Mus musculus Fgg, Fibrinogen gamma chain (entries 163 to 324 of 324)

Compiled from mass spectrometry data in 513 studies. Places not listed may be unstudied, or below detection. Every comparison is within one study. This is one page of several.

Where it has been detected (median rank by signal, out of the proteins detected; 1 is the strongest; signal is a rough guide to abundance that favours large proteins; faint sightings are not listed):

- cancer-associated fibroblasts | no. 3900 of 5500 (1 study)
- lymph node T cells | no. 4400 of 7000 (1 study)
- spinal cord macrophages | no. 5500 of 8400 (1 study)

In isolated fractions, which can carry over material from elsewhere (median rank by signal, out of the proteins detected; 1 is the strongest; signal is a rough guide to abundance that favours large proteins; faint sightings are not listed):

- liver, extracellular matrix | no. 4 of 2800 (1 study)
- blood plasma, extracellular vesicles | no. 6 of 1500 (3 studies, 2 to 26)
- pancreas, extracellular matrix-enriched fraction | no. 6 of 1200 (1 study)
- blood plasma, depleted of abundant proteins | no. 7 of 180 (1 study)
- HEp3 xenograft tumor, extracellular matrix (Homo sapiens with Mus musculus) | no. 9 of 180 (1 study)
- lung, nuclear extract | no. 57 of 7400 (1 study)
- blood plasma, extracellular vesicles (Mus musculus with Homo sapiens with Plasmodium vivax) | no. 12 of 250 (1 study)
- heart, decellularized extracellular matrix | no. 55 of 2600 (1 study)
- spleen, amyloid fibrils | no. 13 of 77 (1 study)
- liver, decellularized extracellular matrix | no. 14 of 87 (1 study)
- heart, amyloid fibrils | no. 28 of 310 (1 study)
- blood plasma, VLDL | no. 23 of 170 (1 study)
- placenta, extracellular vesicles | no. 76 of 1200 (1 study)
- lung, soluble fraction | no. 110 of 1900 (1 study)
- lung, extracellular vesicles | no. 180 of 3600 (1 study)
- kidney, nuclear extract | no. 260 of 7200 (1 study)
- pancreas, extracellular matrix | no. 50 of 200 (1 study)
- adipocytes, extracellular vesicles | no. 150 of 1800 (1 study)
- cerebrospinal fluid, depleted of abundant proteins | no. 55 of 220 (1 study)
- bronchoalveolar lavage fluid, extracellular vesicles | no. 70 of 330 (1 study)
- liver, nuclear extract | no. 330 of 6500 (1 study)
- blood serum, depleted of abundant proteins | no. 120 of 780 (3 studies, 67 to 520)
- brown adipose tissue, mitochondria | no. 300 of 4300 (1 study)
- heart left ventricle, soluble fraction | no. 290 of 3800 (1 study)
- lung, insoluble fraction | no. 220 of 2000 (1 study)
- prostate dorsolateral lobe, extracellular matrix | no. 190 of 1200 (1 study)
- tail tendon, soluble fraction | no. 300 of 2600 (1 study)
- lung, integral membranes | no. 280 of 2200 (1 study)
- liver, cytoplasm | no. 530 of 6600 (1 study)
- heart, membranes | no. 480 of 4900 (1 study)
- liver, post-nuclear supernatant | no. 490 of 3800 (1 study)
- liver, mitochondria | no. 390 of 2300 (4 studies, 380 to 570)
- small intestine, extracellular vesicles | no. 250 of 900 (1 study)
- heart, integral membranes | no. 290 of 1100 (1 study)
- spleen, integral membranes | no. 470 of 2200 (1 study)
- heart, mitochondria | no. 490 of 2000 (3 studies, 110 to 800)
- liver, membranes | no. 650 of 3500 (1 study)
- skeletal muscle, insoluble fraction | no. 520 of 1800 (1 study)
- kidney, extracted fraction | no. 660 of 2300 (1 study)
- pancreas, soluble fraction | no. 860 of 4000 (1 study)
- gastrocnemius muscle, soluble fraction | no. 930 of 4300 (1 study)
- bone marrow neutrophils, neutrophil extracellular traps (Mus musculus with SFTS virus) | no. 1200 of 4200 (1 study)
- cerebral cortex, cytosol | no. 2300 of 8200 (1 study)

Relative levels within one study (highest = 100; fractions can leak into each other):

- liver 100, kidney 59, brain 33
- lung 100, spleen 8
- tendon 100, skeletal muscle 13, muscle-tendon junction 8
- liver 100, kidney 79, brain 23
- lung 100, subcutaneous white adipose tissue 85, spleen 67, gonadal adipose tissue 67, down to large intestine 8
- sciatic nerve 100, paw skin 72, dorsal root ganglion 42, dorsal spinal cord 10
- olfactory bulb 100, cerebellum 97, tectum 82, septum 72, down to striatum 44

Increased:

- aorta arch of adult male Ldlr-/- mice; high-fat diet vs normal chow diet: 4.9x (n=5)
- aorta segments of adult male Apoe-/- mice; angiotensin II infusion vs saline: 3.3x (n=48)
- aorta segments of adult male Ldlr-/- mice; angiotensin II infusion vs saline: 1.9x (n=48)
- aorta of Ldlr-deficient mice; high-fat diet vs regular chow diet, 3 months: 1.5x (n=4)
- aorta of Ldlr-deficient mice; high-fat diet vs regular chow diet, 6 months: 1.6x (n=4)
- primary B cells from mouse lymph nodes; activated vs naive: 1.7x (n=3)
- blood plasma of C57BL/6J wild-type mice; Candida albicans infection vs naive, in wild-type mice: 21x (n=6)
- blood plasma of TCRα-deficient mice; Candida albicans infection vs naive, in TCRα-deficient mice: 2.6x (n=6)
- blood plasma of 8-week-old C57BL/6J wild-type mice; yeast infection (72 h) vs naive, in wild-type mice: 21x (n=6)
- blood plasma of 8-week-old TCRα-knockout mice; yeast infection (72 h) vs naive, in TCRα-knockout mice: 2.6x (n=6)
- tibial bone marrow of adult male C57BL/6JCrl mice; adenine-induced chronic kidney disease vs control diet, both vehicle-treated: 2.2x (n=5)
- bronchoalveolar lavage fluid of mice after intratracheal instillation; carbon black (162 µg, day 1) vs vehicle control: 3.3x (n=3)
- bronchoalveolar lavage fluid of mice; LPS (48 h) vs unchallenged, wild type mice: 3.8x
- bronchoalveolar lavage fluid of mice; LPS (48 h) vs unchallenged, mannose receptor knockout mice: 3.3x
- carotid artery and aortic vessel segments of ApoE-/- C57BL/6J mice on a high-fat diet after tandem stenosis surgery; unstable plaque vs healthy plaque-free artery: 5x (n=8)
- colon of adult C57BL/6 mice; DSS-induced colitis vs healthy control: 2.5x (n=2)
- decellularized extracellular matrix of colon from mice; DSS colitis day 10 vs healthy: 3x (n=5)
- EpCAM+ colonic epithelial cells sorted from distal colon of C57BL/6 mice; wild-type C. rodentium-attached cells (6 dpi) vs uninfected: 2.9x (n=3)
- EpCAM+ colonic epithelial cells sorted from distal colon of C57BL/6 mice; C. rodentium-attached vs non-attached cells, wild-type infection at 6 dpi: 6.2x (n=3)
- EpCAM+ colonic epithelial cells sorted from distal colon of C57BL/6 mice; C. rodentium-attached vs non-attached cells, CRM12 infection at 6 dpi: 2.7x (n=3)
- tibial cortical bone of adult male C57BL/6JCrl mice with bone marrow removed; adenine-induced chronic kidney disease vs control diet, both vehicle-treated: 1.9x (n=5)
- distal colon of mice; treated vs untreated: 9.3x (n=8)
- duodenum of adult MCPT5Cre x ST2f/f mast cell ST2 conditional knockout mice; Hpb infection (day 14) vs naive, in mast cell ST2 cKO mice: 2.1x (n=4)
- heart tissue of adult mice; transverse aortic constriction (7 days) vs sham surgery (7 days): 1.5x (n=4)
- paraffin-embedded ileum of female C57BL/6 mice; Schistosoma mansoni infection (7 weeks) vs uninfected: 7x (n=3)
- kidney of adult mice; unilateral ureteral obstruction vs sham operation: 3.1x (n=5)
- kidney of adult male C57BL/6 mice; sepsis-associated acute kidney injury vs sepsis without kidney injury, both 24 h after LPS: 2.8x (n=6)
- kidney of male mice; ischemia-reperfusion injury vs sham, both on control diet: 3.6x (n=3)
- kidney of male mice; ischemia-reperfusion injury vs sham, both on methionine-deprived diet: 3.5x (n=3)
- left ventricle of adult mice; chronic hypoxia added to high-fat diet and L-NAME vs high-fat diet and L-NAME alone: 2x (n=5)
- mitochondria isolated from liver of adult C3H/HeJ mice; DEN-induced tumor vs saline-treated liver: 3.3x (n=8)
- mitochondria isolated from liver of adult C3H/HeJ mice; DEN-induced tumor vs nontumor tissue of DEN-treated mice: 2.6x (n=9)
- liver of C57BL/6N-background mice; Apc/Smad4 intestinal cancer cachexia vs wild-type littermates, females: 1.9x (n=2)
- liver of C57BL/6N-background mice; Apc/Smad4 intestinal cancer cachexia vs wild-type littermates, males: 2.2x (n=2)
- liver of BALB/c nude mice; SEKI melanoma xenograft cachexia vs tumour-free controls, females: 3.4x (n=2)
- liver of BALB/c nude mice; SEKI melanoma xenograft cachexia vs tumour-free controls, males: 2.7x (n=2)
- liver of LAP-tTA/tetO-MYC mice; MYC-driven hepatocellular carcinoma (MYC on) vs normal liver (MYC off): 5.1x (n=9)
- liver of mice; HPRT1 DsiRNA lipid nanoparticles vs no lipid nanoparticles, wild type: 1.7x (n=3)
- liver of mice; HPRT1 DsiRNA lipid nanoparticles vs no lipid nanoparticles, LDLR knockout: 1.8x (n=3)
- liver of mice; advanced NASH (fibrotic) vs normal: 2.3x (n=8)
- cytoplasmic fraction of livers from 3-month-old C57BL/6 mice; p62 S351A knock-in vs p62 wild type, both with hepatocyte Atg7 knockout: 1.6x
- cytoplasmic fraction of livers from 3-month-old C57BL/6 mice; p62 T352A knock-in vs p62 wild type, both with hepatocyte Atg7 knockout: 2.3x
- liver of adult male CD2F1 mice; C26 tumour-bearing cachexia vs PBS control, both vehicle-treated: 3.9x (n=4)
- lung of adult male C57BL/6 mice; LPS vs saline control: 1.8x (n=3)
- lung of adult male C57BL/6 mice; LPS plus insulin vs saline control: 2.5x (n=3)
- lung tissue of mice; bleomycin vs saline, in Vcan heterozygous mice: 16x (n=3)
- pancreas of mice; cerulein-induced acute pancreatitis vs sham: 4.9x (n=6)
- primary hepatocytes isolated from liver of adult male C57BL/6NTac mice and 2D-cultured vs liver of adult male C57BL/6NTac mice; 24 h 2D culture of primary hepatocytes vs whole liver: 2.4x (n=8)
- proximal colon of mice; treated vs untreated: 7.6x (n=8)
- right ventricle of mice; Pkp2 conditional knockout vs control: 1.6x (n=5)
- myofibrillar fraction of gastrocnemius muscle of male CD2F1 mice; C26 cancer cachexia vs saline-injected control: 8.3x (n=6)
- skin of mice; skin incision vs sham: 19x (n=3)
- back skin of adult mice; imiquimod with vehicle gel vs vehicle gel only: 2.7x (n=6)
- spleen of C57BL/6J mice; 4 weeks vs 1 week of age: 2.8x (n=10)
- superior mesenteric artery of 14-week-old mice; smooth muscle-specific LRP1 knockout vs wild type: 3.4x (n=4)
- tears of adult female mice; corneal abrasion (18 h) vs basal, in Pax6+/- mutant mice: 43x (n=5)
- tears of adult male mice; corneal abrasion (18 h) vs basal, in Pax6+/- mutant mice: 3.7x (n=5)
- testis of 11-month-old male mice; human aromatase overexpression (AROM+) vs wild type: 2.7x (n=3)

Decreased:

- adipocyte-derived extracellular vesicles from epididymal white adipose tissue of male C57BL/6J mice, isolated by ultracentrifugation; obese vs lean mice, ultracentrifugation-isolated AdEVs: 2x (n=4)
- adipocyte-derived extracellular vesicles from epididymal white adipose tissue of male C57BL/6J mice, isolated by size-exclusion chromatography; obese vs lean mice, SEC-isolated AdEVs: 2.8x (n=4)
- amniotic fluid of mouse fetuses; day 17 vs day 15: 2.4x (n=3)
- B cells purified from lymph nodes of adult C57BL/6 mice; anti-CD40 + IL-4 (40 h) vs naive: quantified only in naive (n=3)
- B cells purified from lymph nodes of adult C57BL/6 mice; anti-IgM + anti-CD40 (40 h) vs naive: quantified only in naive (n=3)
- B cells purified from lymph nodes of adult C57BL/6 mice; anti-IgM + IL-4 (40 h) vs naive: quantified only in naive (n=3)
- brainstem of 10-day-old mice; Pex2 knockout vs control: 2.2x (n=5)
- extracellular vesicles from bronchoalveolar lavage fluid of C57BL/6J mice; JQ1 vs no inhibitor, both with poly I:C: 3.3x (n=6)
- extracellular vesicles from bronchoalveolar lavage fluid of C57BL/6J mice; ZL0454 vs no inhibitor, both with poly I:C: 4.5x (n=6)
- cecum of adult female C57BL/6J mice; germ-free vs conventional microbiota: 1.6x (n=7)
- NP-40 soluble fraction of left ventricles of 14-17 week old mice; Rbm20 P635L knock-in vs wild type: 1.5x (n=6)
- NP-40 soluble fraction of left ventricles of 14-17 week old mice; Rbm20 R636Q knock-in vs wild type: 1.5x (n=6)
- extracellular vesicles from J774 mouse macrophage cultures; Coxiella burnetii infection vs uninfected: 2.2x
- kidney of C57BL/6J mice; 4 weeks vs 1 week of age: 1.5x (n=10)
- Lin-negative leukemia stem cells sorted from spleens of leukemic mice; Slc6a6 (TauT) knockout vs wild type: 2.2x (n=5)
- liver of mice fed a choline-deficient, L-amino acid-defined, high-fat diet; CGI-58 ASO vs control ASO, both on CDAHFD: 1.7x (n=6)
- ultrapure mitochondria isolated from liver of adult male C57BL/6N mice on a chow diet; IMT vs vehicle, both on a chow diet: 1.9x (n=3)
- livers of adult female mice after 24 h fasting; hepatocyte Tsc1 knockout vs wild type: 1.4x (n=4)
- liver of mice; liver-specific Lonp1 knockout vs wild type: 2.5x (n=3)
- cytoplasmic fraction of livers from 3-month-old C57BL/6 mice; hepatocyte-specific Atg7 knockout vs control: 2.5x
- cytoplasmic fraction of livers from 3-month-old C57BL/6 mice; hepatocyte Atg7 knockout with p62 S351A vs control: 1.7x
- liver of mice; partial hepatectomy vs control: 1.9x (n=7)
- allograft tumors of mouse melanoma cells grown in C57BL/6 mice; Ndufs4 knockout vs non-targeting control: 1.9x (n=4)
- back skin of adult mice; zileuton vs vehicle gel, both with imiquimod: 2.1x (n=6)
- back skin of adult mice; cligosiban vs vehicle gel, both with imiquimod: 1.8x (n=6)
- back skin of adult mice; anti-IL-17RA antibody vs vehicle gel, both with imiquimod: 2.5x (n=6)
- subcutaneous white adipose tissue of male C57BL/6J mice; cold (5 °C) vs thermoneutral (30 °C), 3 weeks: 1.7x (n=5)
- tears of adult female mice; Pax6+/- mutant vs Pax6+/+ control, basal tears: 5.7x (n=5)
- tear fluid of C57BL/6 mice; aged vs young, in males: 1.9x (n=11)
- tear fluid of C57BL/6 mice; female vs male, in young mice: 2.4x (n=9)

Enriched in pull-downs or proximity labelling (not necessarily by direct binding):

- streptavidin pull-downs of blood plasma from mice with hepatocyte-targeted AAV-TBG TurboID; membrane-tethered TurboID vs control AAV: 2.5x (n=3)
- anti-human alpha-1 antitrypsin immunoprecipitates from livers of male C57BL/6J mice; anti-Z-AAT immunoprecipitation in PiZ mice vs in wild-type mice: 15x (n=4)
- sciatic nerve axoplasm of mice, pulled down with biotinylated RNA; B2 SINE 5' fragment RNA pull-down vs biotin-only pull-down: 4.8x (n=3)
- sciatic nerve axoplasm of mice, pulled down with biotinylated RNA; B2 SINE 3' fragment RNA pull-down vs biotin-only pull-down: 2.8x (n=3)

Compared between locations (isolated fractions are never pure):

- Mus musculus; brain capillary fraction vs whole brain lysate: 6.8x higher (n=4)
- Mus musculus; dorsal spinal cord vs dorsal root ganglia: 4.3x lower (n=6)
- Mus musculus; heart vs skeletal muscle: 1.7x higher (n=4)
- Mus musculus; kidney vs brain: 1.8x higher (n=2)
- Mus musculus; kidney vs brain: 3.3x higher (n=2)
- Mus musculus nuclear extract; kidney vs liver, ZT10: 2.3x lower (n=3)
- Mus musculus; abscess vs cortex, 4 days post infection: 2.8x higher (n=3)
- Mus musculus; abscess vs cortex, 10 days post infection: 10x higher (n=2)
- Mus musculus; liver vs brain: 3.1x higher (n=2)
- Mus musculus; liver vs brain: 4.2x higher (n=2)
- Mus musculus nuclear extract; lung vs liver, ZT7: 3.3x higher (n=3)
- Mus musculus nuclear extract; lung vs liver, ZT10: 5.1x higher (n=3)
- Mus musculus; pDC vs cDC2: 2.3x lower (n=4)
- heart tissue of mice; right atrium vs right ventricle: 2.1x higher (n=3)
- Mus musculus; epithelial cell-enriched fraction vs whole jejunum tissue: 2.3x lower (n=9)
- soleus muscle of mice, dissected into parts; tendon vs central muscle: 6.5x higher (n=4)
- soleus muscle of mice, dissected into parts; tendon vs muscle-tendon junction: 12x higher (n=4)